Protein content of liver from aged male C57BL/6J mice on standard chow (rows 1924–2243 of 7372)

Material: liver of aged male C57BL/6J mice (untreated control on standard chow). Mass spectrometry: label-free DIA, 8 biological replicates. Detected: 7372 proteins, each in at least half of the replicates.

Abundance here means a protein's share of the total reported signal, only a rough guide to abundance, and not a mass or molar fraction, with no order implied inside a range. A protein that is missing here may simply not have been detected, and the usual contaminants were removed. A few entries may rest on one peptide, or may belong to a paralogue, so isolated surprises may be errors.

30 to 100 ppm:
Gene name	Name
Aarsd1	Alanyl-tRNA editing protein Aarsd1
Abca2	ATP-binding cassette sub-family A member 2
Abraxas2	BRISC complex subunit Abraxas 2
Acbd3	Golgi resident protein GCP60
Acin1	Apoptotic chromatin condensation inducer in the nucleus
Acot8	Acyl-coenzyme A thioesterase 8
Acyp1	Acylphosphatase-1
Adprs	ADP-ribosylhydrolase ARH3
Afg3l2	Mitochondrial inner membrane m-AAA protease component AFG3L2
Afmid	Kynurenine formamidase
Agk	Acylglycerol kinase, mitochondrial
Akr1b7/Akr1b8	Aldo-keto reductase family 1 member B7
Akr1c18	Aldo-keto reductase family 1 member C18
Anxa1	Annexin A1
Anxa3	Annexin A3
Ap1g1	AP-1 complex subunit gamma-1
Api5	Apoptosis inhibitor 5
Apip	Methylthioribulose-1-phosphate dehydratase
Armc1	Armadillo repeat-containing protein 1
Arsb	Arylsulfatase B
Aspa	Aspartoacylase
Atl2	Atlastin-2
Atp13a1	Endoplasmic reticulum transmembrane helix translocase
Atp6v1g1	V-type proton ATPase subunit G 1
Atxn2	Ataxin-2
Bet1	BET1 homolog
Btd	Biotinidase
C5	Complement C5
C8a	Complement component C8 alpha chain
Ca14	Carbonic anhydrase 14
Capg	Macrophage-capping protein
Cbx3/Cbx1	Chromobox protein homolog 3
Cd38	ADP-ribosyl cyclase/cyclic ADP-ribose hydrolase 1
Cdk5rap3	CDK5 regulatory subunit-associated protein 3
Celf1	CUGBP Elav-like family member 1
Cgn	Cingulin
Chchd2	Coiled-coil-helix-coiled-coil-helix domain-containing protein 2
Chmp2a	Charged multivesicular body protein 2a
Chordc1	Cysteine and histidine-rich domain-containing protein 1
Chp1	Calcineurin B homologous protein 1
Clmn	Calmin
Cmc2	COX assembly mitochondrial protein 2 homolog
Col14a1	Collagen alpha-1(XIV) chain
Col18a1	Collagen alpha-1(XVIII) chain
Col6a2	Collagen alpha-2(VI) chain
Colgalt1	Procollagen galactosyltransferase 1
Cops2	COP9 signalosome complex subunit 2
Cops3	COP9 signalosome complex subunit 3
Cops5	COP9 signalosome complex subunit 5
Cops6	COP9 signalosome complex subunit 6
Cops7a	COP9 signalosome complex subunit 7a
Coq6	Ubiquinone biosynthesis monooxygenase COQ6, mitochondrial
Cox17	Cytochrome c oxidase copper chaperone
Cpne1	Copine-1
Cpped1	Serine/threonine-protein phosphatase CPPED1
Cpsf6	Cleavage and polyadenylation specificity factor subunit 6
Cr1l	Complement component receptor 1-like protein
Crkl	Crk-like protein
Csnk2a1	Casein kinase II subunit alpha
Csrp1	Cysteine and glycine-rich protein 1
Csrp3	Cysteine and glycine-rich protein 3
Ctsf	Cathepsin F
Cul2	Cullin-2
Cutc	Copper homeostasis protein cutC homolog
Cygb	Cytoglobin
Cyp4b1	Cytochrome P450 4B1
Czib	CXXC motif containing zinc binding protein
Dap3	Small ribosomal subunit protein mS29
Ddx19a	ATP-dependent RNA helicase DDX19A
Ddx6	Probable ATP-dependent RNA helicase DDX6
Deptor	DEP domain-containing mTOR-interacting protein
Dhrs3	Short-chain dehydrogenase/reductase 3
Dhtkd1	2-oxoadipate dehydrogenase complex component E1
Dkc1	H/ACA ribonucleoprotein complex subunit DKC1
Dlg1	Disks large homolog 1
Dmac1	Distal membrane-arm assembly complex protein 1
Dnm1/Dnm2	Dynamin-1
Dnm3	Dynamin-3
Dnttip2	Deoxynucleotidyltransferase terminal-interacting protein 2
Dpm3	Dolichol-phosphate mannosyltransferase subunit 3
Dpy19l1	Protein C-mannosyl-transferase DPY19L1
Dtx3l	E3 ubiquitin-protein ligase DTX3L
Dusp3	Dual specificity protein phosphatase 3
Dync1li1	Cytoplasmic dynein 1 light intermediate chain 1
Dynlrb1	Dynein light chain roadblock-type 1
Ecm1	Extracellular matrix protein 1
Eef1a2	Elongation factor 1-alpha 2
Eif2b2	Translation initiation factor eIF2B subunit beta
Eif2s3y	Eukaryotic translation initiation factor 2 subunit 3, Y-linked
Emc1	ER membrane protein complex subunit 1
Emc7	Endoplasmic reticulum membrane protein complex subunit 7
Eml2	Echinoderm microtubule-associated protein-like 2
Errfi1	ERBB receptor feedback inhibitor 1
Etnk2	Ethanolamine kinase 2
Fam98a/Fam98b	Protein FAM98A
Farp2	FERM, ARHGEF and pleckstrin domain-containing protein 2
Fdft1	Squalene synthase
Fubp1	Far upstream element-binding protein 1
G3bp2	Ras GTPase-activating protein-binding protein 2
G6pc1	Glucose-6-phosphatase catalytic subunit 1
Gar1	H/ACA ribonucleoprotein complex subunit 1
Gatd1	Glutamine amidotransferase-like class 1 domain-containing protein 1
Gch1	GTP cyclohydrolase 1
Gcn1	Stalled ribosome sensor GCN1
Gfpt1	Glutamine--fructose-6-phosphate aminotransferase [isomerizing] 1
Ggact	Gamma-glutamylaminecyclotransferase
Gmppa	Mannose-1-phosphate guanylyltransferase regulatory subunit alpha
Gnas	Guanine nucleotide-binding protein G(s) subunit alpha isoforms XLas
Gorasp1	Golgi reassembly-stacking protein 1
Gpx3	Glutathione peroxidase 3
Grb2	Growth factor receptor-bound protein 2
Gstm5	Glutathione S-transferase Mu 5
Hacd2	Very-long-chain (3R)-3-hydroxyacyl-CoA dehydratase 2
Hdhd2	Haloacid dehalogenase-like hydrolase domain-containing protein 2
Hexb	Beta-hexosaminidase subunit beta
Hmgn5	High mobility group nucleosome-binding domain-containing protein 5
Hnrnpa0	Heterogeneous nuclear ribonucleoprotein A0
Igkv6-17	Immunoglobulin kappa chain variable 6-17
Il6st	Interleukin-6 receptor subunit beta
Ilf3	Interleukin enhancer-binding factor 3
Ilvbl	2-hydroxyacyl-CoA lyase 2
Impdh2	Inosine-5'-monophosphate dehydrogenase 2
Ipo7	Importin-7
Iqgap1	Ras GTPase-activating-like protein IQGAP1
Irf3	Interferon regulatory factor 3
Iscu	Iron-sulfur cluster assembly enzyme ISCU
Itih4	Inter alpha-trypsin inhibitor, heavy chain 4
Kctd12	BTB/POZ domain-containing protein KCTD12
Khdrbs1/Khdrbs3	KH domain-containing, RNA-binding, signal transduction-associated protein 1
Kpna1	Importin subunit alpha-5
Larp1	La-related protein 1
Lclat1	Lysocardiolipin acyltransferase 1
Ldhb	L-lactate dehydrogenase B chain
Lgals3bp	Galectin-3-binding protein
Lrrc75a	Leucine-rich repeat-containing protein 75A
Lsm4	U6 snRNA-associated Sm-like protein LSm4
Luc7l2/Luc7l	Putative RNA-binding protein Luc7-like 2
Lypla2	Acyl-protein thioesterase 2
M6pr	Cation-dependent mannose-6-phosphate receptor
Man2b1	Lysosomal alpha-mannosidase
Map2k2	Dual specificity mitogen-activated protein kinase kinase 2
Mapk1	Mitogen-activated protein kinase 1
Mapk3	Mitogen-activated protein kinase 3
Mapre1	Microtubule-associated protein RP/EB family member 1
Mat2b	Methionine adenosyltransferase 2 subunit beta
Mcat	Malonyl-CoA-acyl carrier protein transacylase, mitochondrial
Metap1	Methionine aminopeptidase 1
Mfn2	Mitofusin-2
Minar2	Major intrinsically disordered NOTCH2-binding receptor 1-like homolog
Mmab	Corrinoid adenosyltransferase MMAB
Mocos	Molybdenum cofactor sulfurase
Mocs1	Molybdenum cofactor biosynthesis protein 1
Mpi	Mannose-6-phosphate isomerase
Mrpl16	Large ribosomal subunit protein uL16m
Mrpl18	Large ribosomal subunit protein uL18m
Mrpl23	Large ribosomal subunit protein uL23m
Mrpl38	Large ribosomal subunit protein mL38
Mrpl58	Large ribosomal subunit protein mL62
Mrpl9	Large ribosomal subunit protein bL9m
Mrps22	Small ribosomal subunit protein mS22
Mrps34	Small ribosomal subunit protein mS34
Mrps5	Small ribosomal subunit protein uS5m
Msl1	Male-specific lethal 1 homolog
mt-Nd2	NADH-ubiquinone oxidoreductase chain 2
Mybbp1a	Myb-binding protein 1A
Mylk	Myosin light chain kinase, smooth muscle
Myo18a	Unconventional myosin-XVIIIa
Myo1a/Myo1b	Unconventional myosin-Ia
Myo6	Unconventional myosin-VI
Nags	N-acetylglutamate synthase, mitochondrial
Nap1l4	Nucleosome assembly protein 1-like 4
Napsa	Napsin-A
Nat2	Arylamine N-acetyltransferase 2
Ndufaf3	NADH dehydrogenase [ubiquinone] 1 alpha subcomplex assembly factor 3
Nedd4	E3 ubiquitin-protein ligase NEDD4
Nif3l1	NIF3-like protein 1
Npepps	Puromycin-sensitive aminopeptidase
Nploc4	Nuclear protein localization protein 4 homolog
Nsf	Vesicle-fusing ATPase
Nt5c3a	Cytosolic 5'-nucleotidase 3A
Nudcd2	NudC domain-containing protein 2
Nudt5	ADP-sugar pyrophosphatase
Nutf2	Nuclear transport factor 2
Ociad2	OCIA domain-containing protein 2
P01638	Ig kappa chain V-V region L6
Paqr9	Membrane progesterone receptor epsilon
Parp9	Protein mono-ADP-ribosyltransferase PARP9
Parva	Alpha-parvin
Pcyt1a	Choline-phosphate cytidylyltransferase A
Pdcd4	Programmed cell death protein 4
Pdcd5	Programmed cell death protein 5
Pdk2	[Pyruvate dehydrogenase (acetyl-transferring)] kinase isozyme 2, mitochondrial
Pdxdc1	Pyridoxal-dependent decarboxylase domain-containing protein 1
Pex16	Peroxisomal membrane protein PEX16
Pex3	Peroxisomal biogenesis factor 3
Pfas	Phosphoribosylformylglycinamidine synthase
Pfdn2	Prefoldin subunit 2
Pgm2	Phosphopentomutase
Phkg2	Phosphorylase b kinase gamma catalytic chain, liver/testis isoform
Pik3ap1	Phosphoinositide 3-kinase adapter protein 1
Pitpna/Pitpnb	Phosphatidylinositol transfer protein alpha isoform
Pitpnb	Phosphatidylinositol transfer protein beta isoform
Pitrm1	Presequence protease, mitochondrial
Pla2g15	Lysosomal phospholipase A and acyltransferase
Plaa	Phospholipase A-2-activating protein
Plpp3	Phospholipid phosphatase 3
Plxnb2	Plexin-B2
Pmm1/Pmm2	Phosphomannomutase 1
Pnpt1	Polyribonucleotide nucleotidyltransferase 1, mitochondrial
Ppil1	Peptidyl-prolyl cis-trans isomerase-like 1
Ppp1r7	Protein phosphatase 1 regulatory subunit 7
Ppp5c	Serine/threonine-protein phosphatase 5
Prkaa2	5'-AMP-activated protein kinase catalytic subunit alpha-2
Prpf40a	Pre-mRNA-processing factor 40 homolog A
Prrc1	Protein PRRC1
Psap	Prosaposin
Psmb10	Proteasome subunit beta type-10
Psmf1	Proteasome inhibitor PI31 subunit
Ptbp2	Polypyrimidine tract-binding protein 2
Ptcd3	Small ribosomal subunit protein mS39
Ptgs1	Prostaglandin G/H synthase 1
Ptpn6	Tyrosine-protein phosphatase non-receptor type 6
Pts	6-pyruvoyl tetrahydrobiopterin synthase
Pygm	Glycogen phosphorylase, muscle form
Pym1	Partner of Y14 and mago
Q5EBG8	Uncharacterized protein C1orf50 homolog
Q8VE95	UPF0598 protein C8orf82 homolog
Rab32	Ras-related protein Rab-32
Rbbp4/Rbbp7	Histone-binding protein RBBP4
Rbm3	RNA-binding protein 3
Rbpms	RNA-binding protein with multiple splicing
Rexo2	Oligoribonuclease, mitochondrial
Rhot1	Mitochondrial Rho GTPase 1
RTRAF	RNA transcription, translation and transport factor protein
Ruvbl2	RuvB-like 2
S100a13	Protein S100-A13
Safb/Safb2	Scaffold attachment factor B1
Samd9l	Sterile alpha motif domain-containing protein 9-like
Sbds	Ribosome maturation protein SBDS
Scamp1	Secretory carrier-associated membrane protein 1
Scfd1	Sec1 family domain-containing protein 1
Sdr39u1	Epimerase family protein SDR39U1
Sec16a	Protein transport protein Sec16A
Sec61g	Protein transport protein Sec61 subunit gamma
Septin11	Septin-11
Serpinf2	Alpha-2-antiplasmin
Serping1	Plasma protease C1 inhibitor
Serpinh1	Serpin H1
Sf3a1	Splicing factor 3A subunit 1
Sh3bgrl3	SH3 domain-binding glutamic acid-rich-like protein 3
Slc25a21	Mitochondrial 2-oxodicarboxylate carrier
Slc35a3	UDP-N-acetylglucosamine transporter
Slc38a4	Sodium-coupled neutral amino acid transporter 4
Slc4a1	Band 3 anion transport protein
Snap23	Synaptosomal-associated protein 23
Snrpa	U1 small nuclear ribonucleoprotein A
Snrpa1	U2 small nuclear ribonucleoprotein A'
Snrpd1	Small nuclear ribonucleoprotein Sm D1
Snrpf	Small nuclear ribonucleoprotein F
Spg7	Mitochondrial inner membrane m-AAA protease component paraplegin
Spryd4	SPRY domain-containing protein 4
Spta1/Sptan1	Spectrin alpha chain, erythrocytic 1
Srp9	Signal recognition particle 9 kDa protein
Srr	Serine racemase
Srrt	Serrate RNA effector molecule homolog
Srsf4	Serine/arginine-rich splicing factor 4
Stom	Stomatin
Stx12	Syntaxin-12
Stx7	Syntaxin-7
Sypl1	Synaptophysin-like protein 1
Taco1	Translational activator of cytochrome c oxidase 1
Tbca	Tubulin-specific chaperone A
Tbcb	Tubulin-folding cofactor B
Tcea1	Transcription elongation factor A protein 1
Tgfbi	Transforming growth factor-beta-induced protein ig-h3
Them4	Acyl-coenzyme A thioesterase THEM4
Thrap3	Thyroid hormone receptor-associated protein 3
Thtpa	Thiamine-triphosphatase
Tinagl1	Tubulointerstitial nephritis antigen-like
Tjp1	Tight junction protein 1
Tlcd4	TLC domain-containing protein 4
Tm9sf4	Transmembrane 9 superfamily member 4
Tmbim6	Bax inhibitor 1
Tmem109	Voltage-gated monoatomic cation channel TMEM109
Tmprss13	Transmembrane protease serine 13
Tollip	Toll-interacting protein
Tomm20	Mitochondrial import receptor subunit TOM20 homolog
Tor1aip1	Torsin-1A-interacting protein 1
Trim25	E3 ubiquitin/ISG15 ligase TRIM25
Tubb6	Tubulin beta-6 chain
Txn2	Thioredoxin, mitochondrial
Uap1	UDP-N-acetylhexosamine pyrophosphorylase
Uba2	SUMO-activating enzyme subunit 2
Ube2z	Ubiquitin-conjugating enzyme E2 Z
Ubr4	E3 ubiquitin-protein ligase UBR4
Vamp3/Vamp2	Vesicle-associated membrane protein 3
Vnn1	Pantetheinase
Vps25	Vacuolar protein-sorting-associated protein 25
Xpo1	Exportin-1
Ykt6	Synaptobrevin homolog YKT6

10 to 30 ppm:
Gene name	Description
Akr1b8	Aldose reductase-related protein 2
Asrgl1	Isoaspartyl peptidase/L-asparaginase
Bche	Cholinesterase
Casp6	Caspase-6
Cyp2u1	Cytochrome P450 2U1
Fndc3a	Fibronectin type-III domain-containing protein 3A
Lama2	Laminin subunit alpha-2
Larp4	La-related protein 4
Lbr	Delta(14)-sterol reductase LBR
Manba	Beta-mannosidase
Mrps14	Small ribosomal subunit protein uS14m
Nck1	SH2/SH3 adapter protein Nck1
Nln	Neurolysin, mitochondrial
Pds5b	Sister chromatid cohesion protein PDS5 homolog B
Pex19	Peroxisomal biogenesis factor 19
Rnps1	RNA-binding protein with serine-rich domain 1
Ssr2	Translocon-associated protein subunit beta
Uap1l1	UDP-N-acetylhexosamine pyrophosphorylase-like protein 1
Ubap2l	Ubiquitin-associated protein 2-like
Vps4b/Vps4a	Vacuolar protein sorting-associated protein 4B